## Saccharomyces cerevisiae Endoplasmic oxidoreductin-1 (ERO1) [Q03103]

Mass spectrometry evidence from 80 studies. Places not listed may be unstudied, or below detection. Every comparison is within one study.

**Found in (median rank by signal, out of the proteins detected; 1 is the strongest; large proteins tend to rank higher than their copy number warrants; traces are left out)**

- cultured cells	rank 1100 of 3300 (68 studies, middle half 860 to 1300)
- meiotic cells	rank 1300 of 2600 (1 study)

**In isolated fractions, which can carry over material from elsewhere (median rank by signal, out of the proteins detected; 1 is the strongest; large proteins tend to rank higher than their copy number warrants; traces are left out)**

- cultured cells, ER membranes, Rtn1 immunoisolation	rank 33 of 1600 (1 study)
- cultured cells, ER membranes, Elo3 immunoisolation	rank 67 of 2100 (1 study)
- cultured cells, vacuolar membrane	rank 130 of 2600 (1 study)
- cultured cells, carbonate-washed membranes	rank 160 of 2900 (1 study)
- cultured cells, 6,000 g pellet	rank 470 of 4000 (1 study)
- cultured cells, mitochondria	rank 500 of 3500 (2 studies, 330 to 680)
- cultured cells, vacuoles	rank 390 of 2100 (1 study)
- cultured cells, crude membranes	rank 560 of 3500 (1 study)
- cultured cells, 3,000 g pellet	rank 630 of 3900 (1 study)
- cultured cells, nucleus	rank 580 of 3300 (1 study)
- cultured cells, insoluble fraction	rank 560 of 3000 (2 studies, 460 to 670)
- cultured cells, 1,000 g pellet	rank 640 of 3900 (1 study)
- cultured cells, 12,000 g pellet	rank 750 of 3600 (1 study)

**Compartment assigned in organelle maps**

- endoplasmic reticulum	yeast cells

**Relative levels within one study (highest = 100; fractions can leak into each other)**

- fractions of cultured cells: ER membranes, Rtn1 immunoisolation 100, carbonate-washed membranes 19, crude membranes 7, whole 3
- fractions of cultured cells: 6,000 g pellet 100, 3,000 g pellet 82, 1,000 g pellet 72, 12,000 g pellet 46, down to 24,000 g pellet 12

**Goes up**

- tunicamycin (4 h) vs untreated [wild-type Saccharomyces cerevisiae cells grown in SCD medium]: 9.4x (n=4)
- tunicamycin (2 h) vs untreated [wild-type Saccharomyces cerevisiae cells grown in SCD medium]: 3.2x (n=4)
- rpn4 deletion vs wild type, both untreated [wild-type Saccharomyces cerevisiae cells grown in SCD medium]: 2.6x (n=4)
- tunicamycin (4 h) vs untreated, in rpn4 deletion cells [wild-type Saccharomyces cerevisiae cells grown in SCD medium]: 2.8x (n=4)
- 37 °C for 30 min vs 25 °C [Saccharomyces cerevisiae cultures (total lysate)]: 3.3x (n=3)
- 42 °C for 30 min vs 25 °C [Saccharomyces cerevisiae cultures (total lysate)]: 2.7x (n=3)
- 42 °C for 30 min then recovery at 25 °C vs 25 °C [soluble fraction of Saccharomyces cerevisiae cultures]: 11x (n=3)
- 46 °C for 30 min vs 25 °C [soluble fraction of Saccharomyces cerevisiae cultures]: 5.4x (n=3)
- heat stress 37 °C for 30 min vs 25 °C, both with bortezomib [Saccharomyces cerevisiae cells in culture, treated with bortezomib]: 1.7x (n=3)
- heat stress 42 °C for 30 min vs 25 °C, both with bortezomib [Saccharomyces cerevisiae cells in culture, treated with bortezomib]: 1.9x (n=3)
- 37 °C for 60 min vs 25 °C, wild type [Saccharomyces cerevisiae cells]: 2x (n=3)
- 37 °C for 60 min vs 25 °C, Hsf1-depleted Msn2/4-deleted cells [Saccharomyces cerevisiae cells]: 1.5x (n=3)
- 2 h recovery vs YPE growth, wild type [Saccharomyces cerevisiae cells]: 1.6x (n=3)
- 41°C for 4 h vs 25°C, in wild-type [Saccharomyces cerevisiae BY4741 cells grown in YPD]: 2.3x (n=3)
- heat stress (39 C) vs unstressed [formaldehyde cross-linked total lysate (low-speed clarified) of Saccharomyces cerevisiae cells expressing Myc-tagged Tpk3]: 3.9x (n=3)
- heat stress (39 C) vs unstressed, supernatant fraction [high-speed sedimentation fractions of cross-linked lysate of Saccharomyces cerevisiae cells expressing Myc-tagged Tpk3]: 3.4x (n=3)
- 8 mM DTT (2 h) vs untreated [whole-cell homogenate of Saccharomyces cerevisiae (strain SSY122) cells grown in SCD medium]: 7.1x (n=3)
- 2 ug/ml tunicamycin (3 h) vs untreated [whole-cell homogenate of Saccharomyces cerevisiae (strain SSY122) cells grown in SCD medium]: 8.1x (n=3)
- prior heat shock vs no heat shock, 1 h glucose starvation [haploid Saccharomyces cerevisiae cells grown in SCD medium]: 2x (n=4)
- prior heat shock vs no heat shock, 1 h glucose starvation with antimycin A [haploid Saccharomyces cerevisiae cells grown in SCD medium]: 2.2x (n=4)
- prior heat shock vs no heat shock, 20 h glucose starvation with antimycin A [haploid Saccharomyces cerevisiae cells grown in SCD medium]: 3x (n=4)
- 37 °C vs 23 °C in wild type [mitochondria isolated from Saccharomyces cerevisiae YPH499 cells]: 1.6x (n=4)

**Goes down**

- nitrogen limitation (C/N 50) vs carbon limitation [Saccharomyces cerevisiae chemostat cultures at dilution rate 0.2 per hour]: 1.4x (n=2)
- Hsf1 depletion with Msn2/Msn4 deletion vs wild type, at 37 °C for 60 min [Saccharomyces cerevisiae cells]: 1.5x (n=3)
- Hsf1 depletion with Msn2/Msn4 deletion vs wild type, at 42 °C for 60 min [Saccharomyces cerevisiae cells]: 7.9x (n=3)
- Hsf1 depletion with Msn2/Msn4 deletion vs control strain, at 37 °C for 30 min [Saccharomyces cerevisiae anchor-away strain cells]: 1.6x (n=3)
- Hsf1 depletion with Msn2/Msn4 deletion vs control strain, at 42 °C for 30 min [Saccharomyces cerevisiae anchor-away strain cells]: 1.7x (n=3)
- desiccated and rehydrated soluble fraction vs total lysate [clarified lysate of Saccharomyces cerevisiae BY4742 cells from log-phase culture]: 2.3x (n=3)
- oleate vs glucose as carbon source [whole cells of Saccharomyces cerevisiae strain BY4741]: 3.1x (n=4)

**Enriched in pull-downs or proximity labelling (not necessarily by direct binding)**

- ALFA-tagged Lcb1 pull-down vs untagged control pull-down [anti-ALFA pull-downs from Saccharomyces cerevisiae cells]: 3.4x (n=3)
- ALFA-tagged Lcb1 lacking transmembrane helix 1 pull-down vs untagged control pull-down [anti-ALFA pull-downs from Saccharomyces cerevisiae cells]: 3.3x (n=3)

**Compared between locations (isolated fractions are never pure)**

- Elo3-isolated ER membranes vs whole cell lysate [Saccharomyces cerevisiae cells expressing Elo3 bait grown in SCD complete medium]: 20x higher (n=3)
- Rtn1-isolated ER membranes vs whole cell lysate [Saccharomyces cerevisiae cells expressing Rtn1 bait grown in SCD complete medium]: 16x higher (n=3)